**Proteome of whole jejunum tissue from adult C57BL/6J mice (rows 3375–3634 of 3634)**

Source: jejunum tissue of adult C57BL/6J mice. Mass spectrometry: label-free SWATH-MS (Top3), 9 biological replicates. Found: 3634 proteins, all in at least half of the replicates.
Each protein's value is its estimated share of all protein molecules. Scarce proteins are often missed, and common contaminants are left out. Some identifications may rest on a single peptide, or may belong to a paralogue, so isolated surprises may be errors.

Neurotensin/neuromedin N (Nts): 14 ppm; NHL repeat-containing protein 3 (Nhlrc3): 14 ppm; Kinesin-like protein KIF11 (Kif11): 14 ppm; SH2 domain-containing protein 4A (Sh2d4a): 14 ppm; Tropomodulin-1 (Tmod1): 14 ppm; Vesicle-associated membrane protein 7 (Vamp7): 14 ppm; Oxysterol-binding protein-related protein 9 (Osbpl9): 14 ppm; Dystrophin (Dmd): 14 ppm; MARCKS-related protein (Marcksl1): 14 ppm; Anillin (Anln): 14 ppm; RNA-binding protein 26 (Rbm26): 14 ppm; CCR4-NOT transcription complex subunit 9 (Cnot9): 14 ppm; Laminin subunit alpha-2 (Lama2): 14 ppm; Phosphatidylinositol-3,5-bisphosphate 3-phosphatase MTMR2 (Mtmr2): 14 ppm; Peroxynitrite isomerase THAP4 (Thap4): 14 ppm; Cytochrome c oxidase subunit 7A2-like, mitochondrial (Cox7a2l): 14 ppm.
Retinol dehydrogenase 13 (Rdh13): 14 ppm; Coiled-coil domain-containing protein 86 (Ccdc86): 14 ppm; Protein arginine methyltransferase NDUFAF7, mitochondrial (Ndufaf7): 14 ppm; Bcl-2-like protein 13 (Bcl2l13): 14 ppm; Coiled-coil domain-containing protein 6 (Ccdc6): 14 ppm; Large ribosomal subunit protein uL10m (Mrpl10): 14 ppm; 3-oxoacyl-[acyl-carrier-protein] synthase, mitochondrial (Oxsm): 14 ppm; Lymphocyte-specific helicase (Hells): 14 ppm; Dystroglycan 1 (Dag1): 13 ppm; Cytosolic iron-sulfur assembly component 2A (Ciao2a): 13 ppm; Tensin-3 (Tns3): 13 ppm; Coiled-coil and C2 domain-containing protein 1A (Cc2d1a): 13 ppm; Type 2 lactosamine alpha-2,3-sialyltransferase (St3gal6): 13 ppm; Pre-mRNA-splicing factor CWC22 homolog (Cwc22): 13 ppm; SNARE-associated protein Snapin (Snapin): 13 ppm; Lysosomal acid lipase/cholesteryl ester hydrolase (Lipa): 13 ppm.
Ribosomal protein S6 kinase alpha-4 (Rps6ka4): 13 ppm; Cyclin-dependent kinase 9 (Cdk9): 13 ppm; Transmembrane 4 L6 family member 20 (Tm4sf20): 13 ppm; Telomerase RNA component interacting RNase (Trir): 13 ppm; DNA primase small subunit (Prim1): 13 ppm; N-alpha-acetyltransferase 20 (Naa20): 13 ppm; Mitochondrial disaggregase (Clpb): 13 ppm; STAM-binding protein (Stambp): 13 ppm; Programmed cell death protein 2 (Pdcd2): 13 ppm; Phosphatidylinositol 5-phosphate 4-kinase type-2 gamma (Pip4k2c): 13 ppm; SCY1-like protein 2 (Scyl2): 13 ppm; 60S ribosomal export protein NMD3 (Nmd3): 13 ppm; Proteasome maturation protein (Pomp): 13 ppm; BRISC and BRCA1-A complex member 2 (Babam2): 13 ppm; Serine protease 23 (Prss23): 12 ppm; Microtubule-actin cross-linking factor 1, isoforms 1/2/3/4 (Macf1): 12 ppm.
Mitochondrial inner membrane m-AAA protease component AFG3L1 (Afg3l1): 12 ppm; E3 ubiquitin-protein ligase AMFR (Amfr): 12 ppm; PITH domain-containing protein 1 (Pithd1): 12 ppm; Tyrosine-protein phosphatase non-receptor type 2 (Ptpn2): 12 ppm; Queuine tRNA-ribosyltransferase accessory subunit 2 (Qtrt2): 12 ppm; Protein sel-1 homolog 1 (Sel1l): 12 ppm; Nucleoporin Nup43 (Nup43): 12 ppm; CD9 antigen (Cd9): 12 ppm; NF-kappa-B essential modulator (Ikbkg): 12 ppm; CAP-Gly domain-containing linker protein 1 (Clip1): 12 ppm; Zinc finger protein 22 (Znf22): 12 ppm; Phosphatidylserine decarboxylase proenzyme, mitochondrial (Pisd): 12 ppm; Conserved oligomeric Golgi complex subunit 5 (Cog5): 12 ppm; E3 ubiquitin-protein ligase RING2 (Rnf2): 12 ppm; Mitochondrial import inner membrane translocase subunit Tim17-B (Timm17b): 12 ppm; Lysosomal thioesterase PPT2 (Ppt2): 12 ppm.
Scaffold attachment factor B2 (Safb2): 12 ppm; Thymocyte nuclear protein 1 (Thyn1): 12 ppm; Protein 4.1 (Epb41): 11 ppm; Dihydroorotate dehydrogenase (quinone), mitochondrial (Dhodh): 11 ppm; Interferon regulatory factor 2-binding protein 1 (Irf2bp1): 11 ppm; FUN14 domain-containing protein 2 (Fundc2): 11 ppm; Serine/arginine-rich splicing factor 4 (Srsf4): 11 ppm; Short coiled-coil protein (Scoc): 11 ppm; LanC-like protein 2 (Lancl2): 11 ppm; MAP7 domain-containing protein 1 (Map7d1): 11 ppm; Methyl-CpG-binding domain protein 2 (Mbd2): 11 ppm; Solute carrier family 13 member 2 (Slc13a2): 11 ppm; ER membrane protein complex subunit 3 (Emc3): 11 ppm; N-acetylgalactosamine-6-sulfatase (Galns): 11 ppm; Large ribosomal subunit protein eL37 (Rpl37): 11 ppm; Galactose-3-O-sulfotransferase 2 (Gal3st2): 11 ppm.
Transmembrane and ubiquitin-like domain-containing protein 1 (Tmub1): 11 ppm; Calcium-activated chloride channel regulator 2 (Clca2): 11 ppm; Cyclin-dependent kinase 2 (Cdk2): 11 ppm; Bcl-2-like protein 1 (Bcl2l1): 11 ppm; Protein PRRC2A (Prrc2a): 11 ppm; Protein AATF (Aatf): 11 ppm; 2'-5'-oligoadenylate synthase-like protein 1 (Oasl1): 11 ppm; Protein XRP2 (Rp2): 11 ppm; dCTP pyrophosphatase 1 (Dctpp1): 11 ppm; Vacuolar protein-sorting-associated protein 36 (Vps36): 11 ppm; Formin-binding protein 1-like (Fnbp1l): 11 ppm; Cholecystokinin (Cck): 11 ppm; Microfibril-associated glycoprotein 4 (Mfap4): 11 ppm; Exosome complex component 10 (Exosc10): 11 ppm; ER lumen protein-retaining receptor 1 (Kdelr1): 11 ppm; RNA-binding protein FXR2 (Fxr2): 10 ppm.
GPI-anchor transamidase component GPAA1 (Gpaa1): 10 ppm; Antigen peptide transporter 1 (Tap1): 10 ppm; Ras-related protein Rap-2b (Rap2b): 10 ppm; Adhesion G-protein coupled receptor G7 (Adgrg7): 10 ppm; Large ribosomal subunit protein mL48 (Mrpl48): 10 ppm; All-trans-retinol dehydrogenase [NAD(+)] ADH7 (Adh7): 10 ppm; Phostensin (Ppp1r18): 10 ppm; THAP domain-containing protein 7 (Thap7): 10 ppm; Nucleolar protein 4-like (Nol4l): 10 ppm; Protein PRRC2B (Prrc2b): 10 ppm; Integrator complex subunit 13 (IntS13): 10 ppm; Melanoma-associated antigen D1 (Maged1): 10 ppm; Non-histone chromosomal protein HMG-14 (Hmgn1): 10 ppm; UPF0449 protein C19orf25 homolog (Q9D7E4): 10 ppm; YLP motif-containing protein 1 (Ylpm1): 10 ppm; Crooked neck-like protein 1 (Crnkl1): 10 ppm.
Tuftelin-interacting protein 11 (Tfip11): 10 ppm; ATP-dependent DNA/RNA helicase DHX36 (Dhx36): 9.9 ppm; Gastric inhibitory polypeptide (Gip): 9.9 ppm; RNA demethylase ALKBH5 (Alkbh5): 9.9 ppm; Somatostatin (Sst): 9.7 ppm; CCR4-NOT transcription complex subunit 11 (Cnot11): 9.7 ppm; Integrin-linked kinase-associated serine/threonine phosphatase 2C (Ilkap): 9.7 ppm; Uncharacterized protein C11orf98 homolog (Q9D937): 9.7 ppm; MLV-related proviral Env polyprotein (P10404): 9.6 ppm; YTH domain-containing family protein 2 (Ythdf2): 9.6 ppm; Importin-8 (Ipo8): 9.5 ppm; Glycosaminoglycan xylosylkinase (Fam20b): 9.4 ppm; Nuclear inhibitor of protein phosphatase 1 (Ppp1r8): 9.4 ppm; CTP synthase 2 (Ctps2): 9.4 ppm; Steroid receptor RNA activator 1 (Sra1): 9.4 ppm; Centromere/kinetochore protein zw10 homolog (Zw10): 9.4 ppm.
Sphingosine kinase 2 (Sphk2): 9 ppm; G patch domain-containing protein 8 (Gpatch8): 9 ppm; Disintegrin and metalloproteinase domain-containing protein 9 (Adam9): 9 ppm; Paired amphipathic helix protein Sin3a (Sin3a): 9 ppm; Transducin-like enhancer protein 3 (Tle3): 8.9 ppm; Probable phospholipid-transporting ATPase IIA (Atp9a): 8.9 ppm; Malonyl-CoA-acyl carrier protein transacylase, mitochondrial (Mcat): 8.9 ppm; N-alpha-acetyltransferase 30 (Naa30): 8.9 ppm; Sodium bicarbonate cotransporter 3 (Slc4a7): 8.8 ppm; Cytochrome c oxidase subunit 1 (Mtco1): 8.8 ppm; Inverted formin-2 (Inf2): 8.7 ppm; HEAT repeat-containing protein 3 (Heatr3): 8.7 ppm; Nuclear factor NF-kappa-B p100 subunit (Nfkb2): 8.7 ppm; BRI3-binding protein (Bri3bp): 8.6 ppm; WASH complex subunit 4 (Washc4): 8.6 ppm; Protein deacetylase HDAC6 (Hdac6): 8.6 ppm.
Nuclear transcription factor Y subunit gamma (Nfyc): 8.6 ppm; Cullin-2 (Cul2): 8.5 ppm; Calcium/calmodulin-dependent protein kinase type 1 (Camk1): 8.4 ppm; Cyclin-dependent kinase inhibitor 1B (Cdkn1b): 8.4 ppm; E3 ubiquitin-protein ligase UHRF1 (Uhrf1): 8.3 ppm; HCLS1-associated protein X-1 (Hax1): 8.3 ppm; Actin-related protein 10 (Actr10): 8.2 ppm; N-alpha-acetyltransferase 40 (Naa40): 8.1 ppm; NAD(P)H oxidoreductase RTN4IP1, mitochondrial (Rtn4ip1): 8.1 ppm; Zinc transporter SLC39A7 (Slc39a7): 8.1 ppm; ATP synthase subunit s, mitochondrial (Dmac2l): 8.1 ppm; WD repeat-containing protein 11 (Wdr11): 8 ppm; Serine/threonine-protein kinase A-Raf (Araf): 8 ppm; Elongator complex protein 3 (Elp3): 8 ppm; Peptidyl-prolyl cis-trans isomerase E (Ppie): 8 ppm; Methylmalonyl-CoA epimerase, mitochondrial (Mcee): 7.9 ppm.
RNA-binding motif protein, X chromosome (Rbmx): 7.8 ppm; Lys-63-specific deubiquitinase BRCC36 (Brcc3): 7.7 ppm; Histone H2AX (H2ax): 7.7 ppm; Histone PARylation factor 1 (Hpf1): 7.6 ppm; MMS19 nucleotide excision repair protein homolog (Mms19): 7.6 ppm; Chromatin assembly factor 1 subunit B (Chaf1b): 7.5 ppm; GTPase IMAP family member GIMD1 (Gimd1): 7.5 ppm; Mitochondrial import inner membrane translocase subunit Tim17-A (Timm17a): 7.4 ppm; Small subunit processome component 20 homolog (Utp20): 7.4 ppm; Isochorismatase domain-containing protein 2B (Isoc2b): 7.3 ppm; Peptidyl-prolyl cis-trans isomerase C (Ppic): 7.3 ppm; D-2-hydroxyglutarate dehydrogenase, mitochondrial (D2hgdh): 7.3 ppm; Thymosin beta-10 (Tmsb10): 7.1 ppm; Secretin (Sct): 7.1 ppm; Transmembrane protein 126A (Tmem126a): 7.1 ppm; Probable proline--tRNA ligase, mitochondrial (Pars2): 7.1 ppm.
Secretory carrier-associated membrane protein 1 (Scamp1): 7.1 ppm; Protein transport protein Sec61 subunit gamma (Sec61g): 7.1 ppm; Lymphokine-activated killer T-cell-originated protein kinase (Pbk): 7.1 ppm; Guanidino acid hydrolase, mitochondrial (Agmat): 7.1 ppm; SEC14-like protein 2 (Sec14l2): 7.1 ppm; Cadherin-2 (Cdh2): 7 ppm; Large neutral amino acids transporter small subunit 2 (Slc7a8): 7 ppm; Ubiquitin-conjugating enzyme E2 variant 2 (Ube2v2): 7 ppm; Signal recognition particle 19 kDa protein (Srp19): 6.9 ppm; Coiled-coil domain-containing protein 50 (Ccdc50): 6.9 ppm; Lipid scramblase CLPTM1L (Clptm1l): 6.9 ppm; GTPase Era, mitochondrial (Eral1): 6.9 ppm; Protein LSM14 homolog A (Lsm14a): 6.9 ppm; Rab GTPase-binding effector protein 2 (Rabep2): 6.8 ppm; Allograft inflammatory factor 1-like (Aif1l): 6.8 ppm; Large ribosomal subunit protein bL34m (Mrpl34): 6.7 ppm.
Appetite-regulating hormone (Ghrl): 6.7 ppm; Large ribosomal subunit protein uL24m (Mrpl24): 6.7 ppm; Fibroblast growth factor-binding protein 1 (Fgfbp1): 6.7 ppm; Nucleolar protein 14 (Nop14): 6.6 ppm; Tyrosine-protein kinase FRK (Frk): 6.6 ppm; Stromal cell-derived factor 2 (Sdf2): 6.6 ppm; Protein O-glucosyltransferase 2 (Poglut2): 6.6 ppm; Outer kinetochore KNL1 complex subunit ZWINT (Zwint): 6.5 ppm; Dimethyladenosine transferase (Dimt1): 6.5 ppm; Cyclin-dependent kinases regulatory subunit 1 (Cks1b): 6.5 ppm; Translation initiation factor eIF2B subunit beta (Eif2b2): 6.4 ppm; Renin receptor (Atp6ap2): 6.4 ppm; Alpha-mannosidase 2C1 (Man2c1): 6.3 ppm; 2-(3-amino-3-carboxypropyl)histidine synthase subunit 2 (Dph2): 6.3 ppm; Rho GTPase-activating protein 18 (Arhgap18): 6.3 ppm; COX assembly mitochondrial protein homolog (Cmc1): 6.3 ppm.
CCR4-NOT transcription complex subunit 10 (Cnot10): 6.2 ppm; DNA ligase 3 (Lig3): 6.1 ppm; cGMP-dependent protein kinase 2 (Prkg2): 6.1 ppm; Vacuolar protein sorting-associated protein 51 homolog (Vps51): 6.1 ppm; Rho-associated protein kinase 1 (Rock1): 6 ppm; TBC1 domain family member 13 (Tbc1d13): 5.9 ppm; Exosome complex component RRP40 (Exosc3): 5.8 ppm; AP2-associated protein kinase 1 (Aak1): 5.7 ppm; Receptor-type tyrosine-protein phosphatase H (Ptprh): 5.6 ppm; DnaJ homolog subfamily C member 2 (Dnajc2): 5.6 ppm; Ribosomal oxygenase 2 (Riox2): 5.5 ppm; WD repeat-containing protein 75 (Wdr75): 5.5 ppm; Protein S100-G (S100g): 5.3 ppm; Metastasis-associated protein MTA1 (Mta1): 5.2 ppm; Aurora kinase B (Aurkb): 5.1 ppm; COMM domain-containing protein 5 (Commd5): 5.1 ppm.
Pleckstrin homology-like domain family B member 2 (Phldb2): 5.1 ppm; DCC-interacting protein 13-alpha (Appl1): 5 ppm; Dynein axonemal assembly factor 5 (Dnaaf5): 4.8 ppm; Multiple inositol polyphosphate phosphatase 1 (Minpp1): 4.8 ppm; Death-associated protein 1 (Dap): 4.7 ppm; 7SK snRNA methylphosphate capping enzyme (Mepce): 4.6 ppm; Disks large-associated protein 5 (Dlgap5): 4.6 ppm; U3 small nucleolar ribonucleoprotein protein IMP4 (Imp4): 4.5 ppm; Exocyst complex component 5 (Exoc5): 4.4 ppm; Small ribosomal subunit protein mS25 (Mrps25): 4.3 ppm; PHD finger protein 6 (Phf6): 4.1 ppm; Testis-expressed protein 10 (Tex10): 4 ppm; Nucleotide exchange factor SIL1 (Sil1): 3.9 ppm; Neutral amino acid transporter A (Slc1a4): 3.8 ppm; RNA-binding protein PNO1 (Pno1): 3.8 ppm; Peroxisomal coenzyme A diphosphatase NUDT7 (Nudt7): 3.8 ppm.
H-2 class II histocompatibility antigen, A beta chain (H2-Ab1): 3.7 ppm; Nuclear receptor-binding protein (Nrbp1): 3.7 ppm; Ly6/PLAUR domain-containing protein 8 (Lypd8): 3.7 ppm; Kinesin-like protein KIF13A (Kif13a): 3.2 ppm; Vesicle transport protein SFT2B (Sft2d2): 3.1 ppm; Sulfate transporter (Slc26a2): 3.1 ppm; Tetraspanin-31 (Tspan31): 3 ppm; Glutamine amidotransferase-like class 1 domain-containing protein 1 (Gatd1): 3 ppm; RAC-alpha serine/threonine-protein kinase (Akt1): 2.9 ppm; Retinoblastoma-binding protein 5 (Rbbp5): 2.9 ppm; Trafficking protein particle complex subunit 4 (Trappc4): 2.8 ppm; Negative elongation factor B (Nelfb): 2.8 ppm; E3 ubiquitin-protein ligase HECTD1 (Hectd1): 2.4 ppm; BRISC complex subunit Abraxas 2 (Abraxas2): 2.2 ppm; Serine/threonine-protein kinase Chk1 (Chek1): 1.8 ppm; Histidine--tRNA ligase, mitochondrial (Hars2): 1.4 ppm.
DNA primase large subunit (Prim2): 1.1 ppm; DNA-directed RNA polymerase II subunit RPB9 (Polr2i): 1 ppm; Methylsterol monooxygenase 1 (Msmo1): 0.94 ppm; Histone H3.2 (H3c2): 0.76 ppm, seen in 8 of 9.